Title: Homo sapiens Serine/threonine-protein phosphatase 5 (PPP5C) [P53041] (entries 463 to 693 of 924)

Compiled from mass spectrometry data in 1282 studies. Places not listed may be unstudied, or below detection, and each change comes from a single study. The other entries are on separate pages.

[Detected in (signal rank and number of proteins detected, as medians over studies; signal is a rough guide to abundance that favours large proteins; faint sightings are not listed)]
- 2102Ep cells; no. 1300 of 3200 (1 study)
- A549 cells (Homo sapiens with Human adenovirus C serotype 5); no. 1700 of 5600 (1 study)
- olfactory bulb; no. 1300 of 3000 (2 studies, 1100 to 1500)
- SK-MEL-239 cells; no. 1600 of 4700 (1 study)
- HFF-1 cells; no. 1600 of 4700 (4 studies, 920 to 2200)
- OMM2.5 cells; no. 1300 of 3400 (1 study)
- soleus muscle; no. 1600 of 4700 (2 studies, 1000 to 2100)
- microglia; no. 2000 of 7200 (1 study)
- KM12C cells; no. 1900 of 6800 (1 study)
- lung; no. 1600 of 4700 (7 studies, 1200 to 2300)
- BT40 cells; no. 1600 of 4600 (1 study)
- fibroblasts; no. 1900 of 6800 (5 studies, 960 to 2700)
- hematopoietic stem cells; no. 1400 of 3500 (1 study)
- pleura; no. 1700 of 5500 (1 study)
- foreskin fibroblasts; no. 1300 of 3000 (3 studies, 1200 to 1300)
- KYSE-270 cells; no. 2100 of 8300 (1 study)
- Huh-7 Lunet cells; no. 1200 of 2700 (1 study)
- esophagus; no. 1400 of 3400 (5 studies, 1000 to 3400)
- ovarian tumor; no. 2000 of 7300 (3 studies, 1500 to 2500)
- LGG275 astrocytoma cells; no. 1700 of 5300 (1 study)
- H1299 cells; no. 2000 of 7300 (3 studies, 1500 to 2400)
- lung endothelial cells; no. 2200 of 8500 (1 study)
- meibomian gland carcinoma cells; no. 1400 of 3800 (1 study)
- BEAS-2B cells; no. 1200 of 2600 (3 studies, 600 to 1800)
- intestinal epithelial cell monolayers; no. 1700 of 5500 (1 study)
- RPTEC/TERT1 cells; no. 1400 of 3300 (2 studies, 1200 to 1600)
- pancreatic cancer cells; no. 2000 of 7000 (2 studies, 1500 to 2400)
- peripheral blood mononuclear cells; no. 1800 of 6100 (4 studies, 1300 to 2300)
- HEK293A cells; no. 1600 of 4400 (1 study)
- appendix; no. 1100 of 2000 (1 study)
- C1R cells; no. 1100 of 2200 (1 study)
- iPSC-derived cardioids; no. 1600 of 4600 (1 study)
- NBL-S cells; no. 1500 of 3900 (1 study)
- HepaRG cells; no. 1200 of 2400 (1 study)
- ERα-CALUX cells; no. 1700 of 4700 (1 study)
- endothelial colony forming cells; no. 2200 of 8300 (1 study)
- uterine fluid; no. 1200 of 2400 (1 study)
- cholangiocytes; no. 2100 of 7500 (1 study)
- liver endothelial cells; no. 2200 of 8400 (1 study)
- endometrium; no. 1500 of 4000 (1 study)
- hepatic progenitor cells; no. 1400 of 3400 (1 study)
- HFE cells; no. 990 of 1700 (1 study)
- dentate gyrus; no. 1700 of 4900 (1 study)
- paraganglioma; no. 1400 of 3500 (1 study)
- HFF-1 cells (Homo sapiens with Human betaherpesvirus 5); no. 1700 of 5100 (1 study)
- proximal tubular epithelial cells; no. 1900 of 6400 (1 study)
- CD8+ CAR-T cells; no. 1900 of 6400 (1 study)
- Caki-1 cells; no. 1300 of 2800 (2 studies, 1200 to 1400)
- cultured adipocytes; no. 1900 of 6000 (1 study)
- mature monocyte-derived dendritic cells (Homo sapiens with human herpesvirus 2); no. 1500 of 3800 (1 study)
- MDA-MB-436 cells; no. 990 of 1600 (1 study)
- PNT1A cells; no. 1800 of 5300 (1 study)
- A431/CCKBR cells; no. 1500 of 3500 (1 study)
- lung tumor; no. 1800 of 5700 (4 studies, 1100 to 2500)
- monocyte-derived mature dendritic cells (Homo sapiens with Human alphaherpesvirus 2); no. 1500 of 3900 (1 study)
- NUGC cells; no. 1200 of 2200 (1 study)
- JHOC-5 cells; no. 2000 of 6900 (2 studies, 1500 to 2500)
- cytotrophoblast progenitor cells; no. 1300 of 2900 (1 study)
- kidney endothelial cells; no. 2300 of 8500 (1 study)
- DLD-1 cells; no. 1600 of 4200 (8 studies, middle half 1300 to 1800)
- hippocampal graft (Homo sapiens with Mus musculus); no. 2200 of 7600 (1 study)
- HPAC cells; no. 1200 of 2400 (3 studies, 1000 to 1300)
- SeAx cells; no. 1500 of 3500 (1 study)
- WI-38 cells; no. 1200 of 2500 (1 study)
- EGI-1 cells; no. 1900 of 5800 (1 study)
- ES-2 cells; no. 1700 of 4800 (1 study)
- blood platelets; no. 1500 of 3700 (2 studies)
- SW1710 cells; no. 1200 of 2500 (1 study)
- SK-OV-3 cells; no. 1700 of 4800 (3 studies, 1200 to 1700)
- motor cortex; no. 1400 of 3000 (1 study)
- breast tumor; no. 1500 of 3700 (6 studies, 1400 to 2500)
- heart; no. 1500 of 3500 (4 studies, 1300 to 1700)
- ACHN cells; no. 1500 of 3400 (1 study)
- HCC1937 cells; no. 1600 of 4100 (1 study)
- bone marrow mesenchymal stromal cells; no. 1900 of 5800 (1 study)
- skeletal muscle; no. 1300 of 2800 (10 studies, middle half 990 to 1600)
- colon; no. 1700 of 4600 (4 studies, 1400 to 1900)
- iPSC-derived microglia; no. 2000 of 6500 (3 studies, 870 to 2200)
- blood outgrowth endothelial cells; no. 2300 of 8300 (1 study)
- HBEC3-KT cells; no. 1700 of 4600 (1 study)
- astrocytes; no. 1600 of 4000 (3 studies, 1200 to 2800)
- UMRC-2 cells; no. 1200 of 2400 (1 study)
- Hs 766T cells; no. 1200 of 2400 (2 studies)
- cardiac endothelial cells; no. 2300 of 8400 (1 study)
- placenta; no. 1000 of 1600 (1 study)
- liver spheroids; no. 2000 of 5900 (1 study)
- high-grade glioma; no. 1500 of 3500 (2 studies, 910 to 2100)
- prostate tumor orthograft (Homo sapiens with Mus musculus); no. 1400 of 3000 (1 study)
- meninges; no. 1300 of 2400 (1 study)
- colon mucosa; no. 1700 of 4600 (2 studies, 1600 to 1900)
- CHME3 cells; no. 1600 of 3800 (1 study)
- HMEC-1 cells; no. 1500 of 3300 (1 study)
- podocytes; no. 1400 of 2900 (1 study)
- tonsil; no. 1800 of 5000 (1 study)
- kidney organoids; no. 1600 of 3800 (2 studies, 1300 to 1900)
- pancreatic ductal adenocarcinoma xenograft (Homo sapiens with Mus musculus); no. 1400 of 2800 (1 study)
- SF188 cells; no. 1400 of 2800 (1 study)
- diffuse intrinsic pontine glioma cells; no. 1300 of 2600 (1 study)
- HPAF-II cells; no. 1400 of 2700 (3 studies, 1100 to 1700)
- platelets; no. 1500 of 3500 (4 studies, 1000 to 1900)
- RERF-LC-KJ cells; no. 1500 of 3300 (1 study)
- NCI-H929 cells; no. 2400 of 8500 (1 study)
- bile; no. 1200 of 2000 (2 studies, 930 to 1400)
- adrenal gland; no. 2100 of 6300 (3 studies, 1400 to 2700)
- ascending colon; no. 1300 of 2300 (1 study)
- monocyte-derived mature dendritic cells (Homo sapiens with Human alphaherpesvirus 1); no. 1700 of 3900 (1 study)
- visceral adipose tissue; no. 1300 of 2500 (1 study)
- mammary xenograft tumor (Homo sapiens with Mus musculus); no. 2400 of 8100 (1 study)
- cortical plate; no. 1400 of 2600 (1 study)
- Caco-2 cells; no. 1900 of 5200 (5 studies, 900 to 2900)
- urinary bladder; no. 1800 of 4600 (1 study)
- B cells; no. 1900 of 4900 (2 studies, 1700 to 2000)
- PL45 cells; no. 1300 of 2500 (1 study)
- ventricular zone; no. 1400 of 2600 (1 study)
- HepG2 cells; no. 2100 of 6000 (20 studies, middle half 1400 to 2400)
- umbilical cord blood; no. 1300 of 2200 (1 study)
- activated CD4+ T cells; no. 1600 of 3400 (1 study)
- Burkitt lymphoma tumor; no. 1900 of 4900 (1 study)
- neuroblastoma cells; no. 1700 of 3800 (1 study)
- OVSAHO cells; no. 1900 of 5000 (1 study)
- RPE1 cells; no. 1500 of 3000 (5 studies, 720 to 2100)
- metastatic tumor; no. 1200 of 2100 (1 study)
- lymph node; no. 1200 of 2000 (1 study)
- skin organoid epidermis; no. 2300 of 7100 (1 study)
- NIH:OVCAR-3 cells; no. 1900 of 4900 (1 study)
- sperm; no. 1700 of 4000 (7 studies, 170 to 2200)
- cortical neurons; no. 1300 of 2200 (1 study)
- iPSC-derived podocytes; no. 1600 of 3400 (1 study)
- acute myeloid leukemia cells; no. 1800 of 4300 (1 study)
- pancreas; no. 2000 of 5400 (4 studies, 1700 to 2300)
- liver metastasis; no. 2300 of 7000 (1 study)
- H441 cells; no. 2400 of 7700 (2 studies, 2300 to 2600)
- monocyte-derived macrophages; no. 2100 of 5800 (5 studies, 1400 to 2700)
- DU145 cells; no. 2200 of 6200 (2 studies, 1700 to 2700)
- femoral artery; no. 1700 of 3600 (1 study)
- 22Rv1 cells; no. 2000 of 5200 (7 studies, 810 to 2400)
- SiHa cells (Homo sapiens with Human papillomavirus type 16); no. 1700 of 3900 (1 study)
- HPDE cells; no. 1400 of 2500 (1 study)
- monocyte-derived mature dendritic cells; no. 1800 of 3900 (1 study)
- C-28/I2 cells; no. 1700 of 3800 (1 study)
- CD8+ T cells; no. 1500 of 2800 (2 studies, 1400 to 1600)
- aortic smooth muscle cells; no. 2000 of 5300 (1 study)
- olfactory neuroepithelial cells; no. 1500 of 2900 (1 study)
- carotid artery; no. 1300 of 2200 (1 study)
- Hs 578T cells; no. 2100 of 5600 (2 studies, 1100 to 3100)
- HepAD38 cells; no. 1900 of 4400 (1 study)
- H1944 cells; no. 1500 of 2700 (1 study)
- OE33 cells; no. 1900 of 4600 (2 studies, 1700 to 2100)
- coronary artery smooth muscle cells; no. 1700 of 3600 (2 studies, 1600 to 1800)
- SUIT-2 cells; no. 1400 of 2300 (2 studies, 1300 to 1500)
- HD-MB03 cells; no. 1900 of 4300 (2 studies, 1500 to 2200)
- LNCaP cells; no. 2200 of 6100 (6 studies, 1300 to 3400)
- bone marrow leukemic blasts; no. 1300 of 2200 (1 study)
- anterior lens capsule; no. 2100 of 5500 (1 study)
- myospheres; no. 1400 of 2500 (1 study)
- tear fluid; no. 1600 of 3100 (4 studies, 1300 to 2000)
- ABC-1 cells; no. 1700 of 3300 (1 study)
- mature monocyte-derived dendritic cells (Homo sapiens with human herpesvirus 1); no. 1800 of 3800 (1 study)
- CFPAC-1 cells; no. 1300 of 2100 (1 study)
- AML blasts; no. 2200 of 5800 (2 studies, 1900 to 2500)
- IGROV1 cells; no. 2100 of 5200 (1 study)
- OVCAR-3 cells; no. 2700 of 8700 (2 studies, 1700 to 3700)
- iPSC-derived astrocytes; no. 2400 of 6900 (3 studies, 1500 to 4200)
- melanoma; no. 2500 of 7300 (3 studies, 1400 to 2600)
- teratoma; no. 1700 of 3400 (1 study)
- epidermis of skin equivalent; no. 1800 of 3700 (1 study)
- myoblasts (Homo sapiens with Zika virus); no. 1700 of 3300 (1 study)
- brown adipocytes; no. 1600 of 3100 (1 study)
- breast; no. 2400 of 6600 (2 studies, 1600 to 3200)
- granulosa cells; no. 2100 of 5200 (2 studies, 2000 to 2200)
- peripheral blood leukemia cells; no. 2200 of 5600 (3 studies, 2000 to 2600)
- colon submucosa/wall; no. 1600 of 3000 (1 study)
- prostate; no. 1500 of 2500 (3 studies, 1500 to 3500)
- HGEK-16 gingival keratinocytes (Homo sapiens with Aggregatibacter aphrophilus with Aggregatibacter actinomycetemcomitans); no. 1700 of 3300 (1 study)
- HGEK-16 gingival keratinocytes (Homo sapiens with Aggregatibacter aphrophilus); no. 1700 of 3300 (1 study)
- HGEK-16 gingival keratinocytes; no. 1600 of 3100 (1 study)
- thymus; no. 1600 of 3100 (1 study)
- DKFZ-BT40 cells; no. 2200 of 5600 (1 study)
- CD3+ T cells; no. 1700 of 3100 (1 study)
- CaOV3 cells; no. 2100 of 5000 (1 study)
- mature monocyte-derived dendritic cells; no. 1800 of 3800 (1 study)
- myocardium; no. 1600 of 2800 (1 study)
- HGEK-16 gingival keratinocytes (Homo sapiens with Aggregatibacter actinomycetemcomitans); no. 1700 of 3300 (1 study)
- mitral valve; no. 1600 of 3000 (1 study)
- meningioma; no. 1400 of 2100 (1 study)
- tumor interstitial fluid; no. 1400 of 2200 (1 study)
- ovary; no. 1800 of 3600 (2 studies, 1400 to 2200)
- exocrine pancreas parenchyma; no. 2300 of 5900 (1 study)
- Huh1 cells; no. 2300 of 5900 (2 studies, 2200 to 2500)
- colorectal tumor; no. 2200 of 5100 (4 studies, 2000 to 2700)
- blood neutrophils; no. 1900 of 4000 (6 studies, 1600 to 2500)
- colon organoids; no. 2200 of 5400 (2 studies, 1800 to 2700)
- liver; no. 2100 of 4800 (17 studies, middle half 1700 to 2300)
- limbal epithelial stem cells; no. 2000 of 4100 (1 study)
- KGN cells; no. 2000 of 4100 (3 studies, 1300 to 2200)
- skeletal muscle fibers; no. 1500 of 2400 (5 studies, 1000 to 1700)
- low-density neutrophils; no. 1700 of 3200 (1 study)
- RMG-1 cells; no. 1500 of 2500 (1 study)
- KM12 cells; no. 2300 of 5500 (2 studies, 1300 to 3300)
- IMR-32 cells; no. 1700 of 3200 (1 study)
- muscle-tendon tissue; no. 1700 of 3000 (1 study)
- SU.86.86 cells; no. 2700 of 7900 (1 study)
- sensorimotor cortex; no. 1800 of 3200 (1 study)
- intermediate monocytes; no. 2000 of 4100 (1 study)
- primary hepatocytes; no. 2300 of 5400 (2 studies, 2100 to 2400)
- hepatocytes; no. 2000 of 4100 (5 studies, 1600 to 3400)
- pancreatic β-like cell spheroids; no. 1500 of 2400 (1 study)
- pancreatic stroma; no. 2300 of 5300 (1 study)
- SNU-387 cells; no. 2500 of 6300 (2 studies, 2400 to 2500)
- neutrophils; no. 1700 of 3100 (4 studies, 910 to 1900)
- colon goblet cells; no. 2600 of 6800 (1 study)
- HMC3 cells; no. 2800 of 8100 (2 studies, 1700 to 3900)
- fibroblasts (Homo sapiens with Human betaherpesvirus 5); no. 2600 of 6900 (1 study)
- induced regulatory T cells; no. 1900 of 3500 (1 study)
- DKFZ-BT66 cells; no. 2400 of 5700 (1 study)
- thyroid gland; no. 2000 of 4100 (2 studies)
- organotypic epidermis; no. 2600 of 6700 (1 study)
- NCI-H660 cells; no. 3100 of 9500 (1 study)
- pancreatic islets; no. 2200 of 4700 (3 studies, 1700 to 2300)
- oral squamous cell carcinoma; no. 2100 of 4600 (1 study)
- cardiac fibroblasts; no. 1800 of 3200 (2 studies, 1300 to 2300)
- breast cell lines; no. 1500 of 2300 (1 study)
- alveolar type 2 epithelial cells; no. 1600 of 2600 (1 study)
- intestinal organoid monolayers (Homo sapiens with microbial community); no. 2500 of 6300 (1 study)
- thoracic aorta; no. 2600 of 6800 (1 study)
- adipose-derived stem cells; no. 1800 of 3100 (1 study)
- SW1463 cells; no. 3000 of 8600 (1 study)
- RCC4 cells; no. 2600 of 6300 (1 study)
- neural stem cell spheroids; no. 1700 of 2600 (1 study)
- iPSC-derived macrophages; no. 2400 of 5300 (3 studies, 1800 to 2600)
- hepatic stellate cells; no. 2600 of 6400 (1 study)